# Drosophila melanogaster Sap-r (BcDNA.GH08312)

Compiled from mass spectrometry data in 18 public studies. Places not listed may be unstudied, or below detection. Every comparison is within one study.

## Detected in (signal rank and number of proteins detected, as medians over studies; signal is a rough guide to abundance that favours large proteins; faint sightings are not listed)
midgut | #200 of 1900 (2 studies, 130 to 270)
head | #370 of 5300 (3 studies, 180 to 610)
whole body | #430 of 3100 (3 studies, 280 to 940)
testis | #650 of 5700 (1 study)
flight muscle | #430 of 2200 (1 study)
male accessory gland | #520 of 1500 (1 study)
prepupa | #1100 of 6900 (1 study)
female reproductive tract | #600 of 1700 (1 study)
larva | #1100 of 5100 (2 studies, 560 to 1700)
embryo | #900 of 1600 (1 study)

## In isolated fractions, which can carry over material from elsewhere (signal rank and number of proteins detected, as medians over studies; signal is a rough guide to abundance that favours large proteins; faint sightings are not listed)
S2 cells, lipid droplets | #360 of 4100 (1 study)
L2-4 cells, final pellet | #570 of 3300 (1 study)
L2-4 cells, soluble nuclear extract | #660 of 3800 (1 study)
L2-4 cells, chromatin | #740 of 3400 (1 study)
Kc167 cells, nucleus | #860 of 3600 (1 study)

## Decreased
POLγ exonuclease-deficient mtDNA mutator vs tamas wild-type control [fat body of third instar Drosophila melanogaster larvae]: 1.7x (n=4)
P. entomophila infection (6 h) vs uninfected [dissected guts of adult male Drosophila melanogaster]: 2.3x (n=5)
P. entomophila infection (16 h) vs uninfected [dissected guts of adult male Drosophila melanogaster]: 3x (n=5)
P. entomophila infection (16 h) vs uninfected [dissected guts of adult female Drosophila melanogaster]: 5.7x (n=5)
heterozygous dilp1 mutation vs mtDNA mutator alone [whole third instar Drosophila melanogaster larvae]: 1.7x (n=4)

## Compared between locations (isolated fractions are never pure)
jump muscle vs flight muscle [Drosophila melanogaster]: 1.5x higher (n=2)